Title: Yeast proteome after deletion of the NatB catalytic subunit Naa20, on glucose

NatB is an N-terminal acetyltransferase made of the catalytic subunit Naa20 (Nat3) and the auxiliary subunit Naa25. It acetylates the retained initiator methionine of proteins whose second residue is Asp, Glu, Asn or Gln. Here, BY4741-background yeast lacking NAA20 was compared with the wild type, both grown on glucose in synthetic complete medium at 30 °C.

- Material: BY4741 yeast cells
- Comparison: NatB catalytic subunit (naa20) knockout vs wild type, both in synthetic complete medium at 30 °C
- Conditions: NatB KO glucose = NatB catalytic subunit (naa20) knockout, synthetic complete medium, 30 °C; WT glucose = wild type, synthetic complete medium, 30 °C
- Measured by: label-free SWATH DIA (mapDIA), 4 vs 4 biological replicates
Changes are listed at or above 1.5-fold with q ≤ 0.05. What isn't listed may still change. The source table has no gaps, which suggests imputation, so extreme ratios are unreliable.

Of 1467 proteins tested, 87 were higher and 94 lower in “NatB KO glucose” than in “WT glucose”.

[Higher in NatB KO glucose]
gene	protein id	protein	factor
YNR034W-A	Q3E841	Uncharacterized protein YNR034W-A	5-fold
SSA4	P22202	Heat shock protein SSA4	4.3-fold
UBX4	P54730	UBX domain-containing protein 4	4.1-fold
YGP1	P38616	Protein YGP1	3.3-fold
YHR138C	P38841	Uncharacterized protein YHR138C	2.9-fold
ENT3	P47160	Epsin-3	2.8-fold
YBR085C-A	O43137	Uncharacterized protein YBR085C-A	2.8-fold
RTC3	P38804	Restriction of telomere capping protein 3	2.6-fold
HBN1	Q96VH4	Putative nitroreductase HBN1	2.5-fold
CNB1	P25296	Calcineurin subunit B	2.5-fold
YMR074C	Q04773	Uncharacterized protein YMR074C	2.5-fold
2/YHR055C/YHR053C	2/YHR055C/YHR053C		2.5-fold
YHB1	P39676	Flavohemoprotein	2.5-fold
OPI10	Q08202	Protein OPI10	2.4-fold
SCW4	P53334	Probable family 17 glucosidase SCW4	2.3-fold
PET10	P36139	Protein PET10	2.2-fold
HSP31	Q04432	Glutathione-independent glyoxalase HSP31	2.2-fold
SLF1	Q12034	Protein SLF1	2.1-fold
UBC13	P52490	Ubiquitin-conjugating enzyme E2 13	2.1-fold
GRX8	Q05926	Glutaredoxin-8	2.1-fold
MRP8	P35719	Uncharacterized protein MRP8	2-fold
KAR2	P16474	Endoplasmic reticulum chaperone BiP	2-fold
TRX2	P22803	Thioredoxin-2	2-fold
3/YML078W/YDR304C/YDR155C	3/YML078W/YDR304C/YDR155C		2-fold
MPD1	Q12404	Protein disulfide-isomerase MPD1	2-fold
CMD1	P06787	Calmodulin	2-fold
DAS2	Q12084	Putative uridine kinase DAS2	2-fold
RNR4	P49723	Ribonucleoside-diphosphate reductase small chain 2	2-fold
PRC1	P00729	Carboxypeptidase Y	2-fold
COX17	Q12287	Cytochrome c oxidase copper chaperone	2-fold
PRE9	P23638	Proteasome subunit alpha type-3	2-fold
LCL2	Q08045	Long chronological lifespan protein 2	1.9-fold
GCV1	P48015	Aminomethyltransferase, mitochondrial	1.9-fold
RCN2	Q12044	Regulator of calcineurin 2	1.9-fold
CDC37	P06101	Hsp90 co-chaperone Cdc37	1.9-fold
FSH1	P38777	Family of serine hydrolases 1	1.9-fold
CLC1	P17891	Clathrin light chain	1.8-fold
PDC1	P06169	Pyruvate decarboxylase isozyme 1	1.8-fold
YPL067C	Q02754	Uncharacterized protein YPL067C	1.8-fold
FMP10	P40098	Uncharacterized mitochondrial membrane protein FMP10	1.8-fold
UBC1	P21734	Ubiquitin-conjugating enzyme E2 1	1.8-fold
DDI1	P40087	DNA damage-inducible protein 1	1.8-fold
GAS5	Q08193	1,3-beta-glucanosyltransferase GAS5	1.8-fold
PEP4	P07267	Saccharopepsin	1.8-fold
EMC4	P53073	ER membrane protein complex subunit 4	1.8-fold
CSM1	P25651	Monopolin complex subunit CSM1	1.8-fold
SUB1	P54000	RNA polymerase II transcriptional coactivator SUB1	1.8-fold
SGT2	Q12118	Small glutamine-rich tetratricopeptide repeat-containing protein 2	1.8-fold
LSM4	P40070	LSM complex subunit LSM4	1.8-fold
MOG1	P47123	Nuclear import protein MOG1	1.8-fold
WWM1	P43582	WW domain-containing protein WWM1	1.8-fold
COF1	Q03048	Cofilin	1.8-fold
RNR2	P09938	Ribonucleoside-diphosphate reductase small chain 1	1.7-fold
UFD1	P53044	Ubiquitin fusion degradation protein 1	1.7-fold
OYE2	Q03558	NADPH dehydrogenase 2	1.7-fold
SIS1	P25294	Protein SIS1	1.7-fold
GTT1	P40582	Glutathione S-transferase 1	1.7-fold
MIC10	Q96VH5	MICOS complex subunit MIC10	1.7-fold
PFD1	P46988	Prefoldin subunit 1	1.7-fold
4/YMR205C/YDR177W/reverse_YDR177W/revers	4/YMR205C/YDR177W/reverse_YDR177W/revers		1.7-fold
PDI1	P17967	Protein disulfide-isomerase	1.7-fold
4/YHR215W/YBR093C/YBR092C/YAR071W	4/YHR215W/YBR093C/YBR092C/YAR071W		1.7-fold
ATG42	P38109	Vacuolar serine-type carboxypeptidase ATG42	1.7-fold
HCH1	P53834	Hsp90 co-chaperone HCH1	1.7-fold
NBA1	Q08229	Protein NBA1	1.7-fold
YLR179C	Q06252	Uncharacterized protein YLR179C	1.7-fold
PCC1	Q3E833	EKC/KEOPS complex subunit PCC1	1.6-fold
UTR4	P32626	Enolase-phosphatase E1	1.6-fold
PRY2	P36110	Protein PRY2	1.6-fold
GCV3	P39726	Glycine cleavage system H protein, mitochondrial	1.6-fold
PIN3	Q06449	[PSI+] inducibility protein 3	1.6-fold
COX20	Q04935	Cytochrome c oxidase assembly protein COX20, mitochondrial	1.6-fold
PRE1	P22141	Proteasome subunit beta type-4	1.6-fold
BIO2	P32451	Biotin synthase, mitochondrial	1.6-fold
SMB1	P40018	Small nuclear ribonucleoprotein-associated protein B	1.6-fold
ABF2	Q02486	ARS-binding factor 2, mitochondrial	1.6-fold
TWF1	P53250	Twinfilin-1	1.6-fold
TPM2	P40414	Tropomyosin-2	1.6-fold
CRN1	Q06440	Coronin-like protein	1.6-fold
YGL039W	P53183	Putative uncharacterized oxidoreductase YGL039W	1.6-fold
AHP1	P38013	Peroxiredoxin AHP1	1.5-fold
YPD1	Q07688	Phosphorelay intermediate protein YPD1	1.5-fold
RPN10	P38886	26S proteasome regulatory subunit RPN10	1.5-fold
SSP120	P39931	Protein SSP120	1.5-fold
52/YPR158W-B/YPR158W-A/YPR158C-D/YPR158C	52/YPR158W-B/YPR158W-A/YPR158C-D/YPR158C		1.5-fold
FMP41	P53889	Oxaloacetate tautomerase FMP41, mitochondrial	1.5-fold
2/YPL171C/YHR179W	2/YPL171C/YHR179W		1.5-fold

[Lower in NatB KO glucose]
symbol	protein id	description	factor
URA1	P28272	Dihydroorotate dehydrogenase (fumarate)	5.9-fold
RPL24B	P24000	Large ribosomal subunit protein eL24B	5.5-fold
ERG3	P32353	Delta(7)-sterol 5(6)-desaturase ERG3	5.5-fold
2/YLR333C/YGR027C	2/YLR333C/YGR027C		5.4-fold
URA4	P20051	Dihydroorotase	4.5-fold
PHO84	P25297	Inorganic phosphate transporter PHO84	3.9-fold
2/YMR205C/YGR240C	2/YMR205C/YGR240C		3.7-fold
RIA1	P53893	Ribosome assembly protein 1	3.7-fold
RIB4	P50861	6,7-dimethyl-8-ribityllumazine synthase	3.6-fold
ARO10	Q06408	Transaminated amino acid decarboxylase	3.3-fold
NGR1	P32831	Negative growth regulatory protein NGR1	3.2-fold
TIM23	P32897	Mitochondrial import inner membrane translocase subunit TIM23	3.2-fold
41/YPR158W-B/YPR158C-D/YPR137C-B/YPL257W	41/YPR158W-B/YPR158C-D/YPR137C-B/YPL257W		3.1-fold
CDC48	P25694	Cell division control protein 48	3.1-fold
ADH5	P38113	Alcohol dehydrogenase 5	3.1-fold
RPL8A	P17076	Large ribosomal subunit protein eL8A	3-fold
ARG8	P18544	Acetylornithine aminotransferase, mitochondrial	3-fold
EMP24	P32803	Endosomal protein P24B	3-fold
SEC66	P33754	Translocation protein SEC66	3-fold
RSC4	Q02206	Chromatin structure-remodeling complex subunit RSC4	2.9-fold
MRPS8	Q03799	Small ribosomal subunit protein uS8m	2.9-fold
SNZ1	Q03148	Pyridoxal 5'-phosphate synthase subunit SNZ1	2.8-fold
SPE3	Q12074	Spermidine synthase SPE3	2.8-fold
PMT4	P46971	Dolichyl-phosphate-mannose--protein mannosyltransferase 4	2.7-fold
SDA1	P53313	Protein SDA1	2.7-fold
RPA49	Q01080	DNA-directed RNA polymerase I subunit RPA49	2.6-fold
4/YLR134W/YLR044C/YGR087C/YDL080C	4/YLR134W/YLR044C/YGR087C/YDL080C		2.6-fold
ARL1	P38116	ADP-ribosylation factor-like protein 1	2.5-fold
SPT15	P13393	TATA-box-binding protein	2.4-fold
PUS7	Q08647	Multisubstrate pseudouridine synthase 7	2.3-fold
ARG1	P22768	Argininosuccinate synthase	2.3-fold
PYC2	P32327	Pyruvate carboxylase 2	2.2-fold
ARF2	P19146	ADP-ribosylation factor 2	2.2-fold
SAM2	P19358	S-adenosylmethionine synthase 2	2.2-fold
ACC1	Q00955	Acetyl-CoA carboxylase	2.2-fold
AFG2	P32794	ATPase family gene 2 protein	2.2-fold
2/YER102W/YBL072C	2/YER102W/YBL072C		2.2-fold
URA2	P07259	Multifunctional protein URA2	2.2-fold
ARO9	P38840	Aromatic amino acid aminotransferase 2	2.1-fold
GNP1	P48813	High-affinity glutamine permease	2.1-fold
NAT5	Q08689	N-alpha-acetyltransferase NAT5	2.1-fold
GLN1	P32288	Glutamine synthetase	2.1-fold
RPA190	P10964	DNA-directed RNA polymerase I subunit RPA190	2.1-fold
SDS23	P53172	Protein SDS23	2.1-fold
AAH1	P53909	Adenine deaminase	2.1-fold
SSM4	P40318	ERAD-associated E3 ubiquitin-protein ligase DOA10	2.1-fold
UBP15	P50101	Ubiquitin carboxyl-terminal hydrolase 15	2-fold
2/YLL048C/YHL035C	2/YLL048C/YHL035C		2-fold
MDN1	Q12019	Midasin	2-fold
HEM1	P09950	5-aminolevulinate synthase, mitochondrial	2-fold
NOG1	Q02892	Nucleolar GTP-binding protein 1	2-fold
CDC33	P07260	Eukaryotic translation initiation factor 4E	2-fold
YOR020W-A	Q3E824	Uncharacterized protein YOR020W-A	2-fold
RRP5	Q05022	rRNA biogenesis protein RRP5	2-fold
2/YPR132W/YGR118W	2/YPR132W/YGR118W		2-fold
HEM15	P16622	Ferrochelatase, mitochondrial	1.9-fold
KEL1	P38853	Kelch repeat-containing protein 1	1.9-fold
RPA135	P22138	DNA-directed RNA polymerase I subunit RPA135	1.9-fold
ARO1	P08566	Pentafunctional AROM polypeptide	1.9-fold
ARD1	P07347	N-terminal acetyltransferase A complex catalytic subunit ARD1	1.9-fold
GLT1	Q12680	Glutamate synthase [NADH]	1.9-fold
NAB6	Q03735	RNA-binding protein NAB6	1.9-fold
28/YPR158C-D/YPR158C-C/YPR137C-B/YPR137C	28/YPR158C-D/YPR158C-C/YPR137C-B/YPR137C		1.9-fold
ALD6	P54115	Magnesium-activated aldehyde dehydrogenase, cytosolic	1.9-fold
UTP15	Q04305	U3 small nucleolar RNA-associated protein 15	1.9-fold
YER152C	P10356	Uncharacterized protein YER152C	1.9-fold
MTR4	P47047	ATP-dependent RNA helicase DOB1	1.9-fold
MRPS35	P53292	Small ribosomal subunit protein mS45	1.8-fold
QRI1	P43123	UDP-N-acetylglucosamine pyrophosphorylase	1.8-fold
VTC3	Q02725	Vacuolar transporter chaperone 3 complex subunit 3	1.8-fold
INO1	P11986	Inositol-3-phosphate synthase	1.8-fold
KEL3	Q08979	Kelch repeat-containing protein 3	1.8-fold
TDA3	P38758	Putative oxidoreductase TDA3	1.8-fold
NOP1	P15646	rRNA 2'-O-methyltransferase fibrillarin	1.8-fold
URA7	P28274	CTP synthase 1	1.8-fold
FAS2	P19097	Fatty acid synthase subunit alpha	1.7-fold
CPR1	P14832	Peptidyl-prolyl cis-trans isomerase	1.7-fold
DLD1	P32891	D-lactate dehydrogenase [cytochrome] 1, mitochondrial	1.7-fold
2/YOR304W/YBR245C	2/YOR304W/YBR245C		1.7-fold
FAS1	P07149	Fatty acid synthase subunit beta	1.7-fold
HXT1	P32465	Low-affinity glucose transporter HXT1	1.7-fold
HOG1	P32485	Mitogen-activated protein kinase HOG1	1.7-fold
ARG3	P05150	Ornithine carbamoyltransferase	1.7-fold
ADE6	P38972	Phosphoribosylformylglycinamidine synthase	1.6-fold
RPO21	P04050	DNA-directed RNA polymerase II subunit RPB1	1.6-fold
DBP9	Q06218	ATP-dependent RNA helicase DBP9	1.6-fold
BOS1	P25385	Protein transport protein BOS1	1.6-fold
EHT1	P38295	Medium-chain fatty acid ethyl ester synthase/esterase 2	1.6-fold
STE20	Q03497	Serine/threonine-protein kinase STE20	1.6-fold
IDP1	P21954	Isocitrate dehydrogenase [NADP], mitochondrial	1.6-fold
LYS2	P07702	L-2-aminoadipate reductase	1.6-fold
PRS1	P32895	Ribose-phosphate pyrophosphokinase 1	1.6-fold
NCL1	P38205	Multisite-specific tRNA:(cytosine-C(5))-methyltransferase	1.5-fold
MNN9	P39107	Mannan polymerase complexes subunit MNN9	1.5-fold

Proteins that are higher in the knockout include chaperones and folding factors such as SSA4, KAR2, HSP31 and MPD1, suggesting stress on protein folding in the cytosol and endoplasmic reticulum. The pyrimidine enzymes URA1 and URA4 are lower.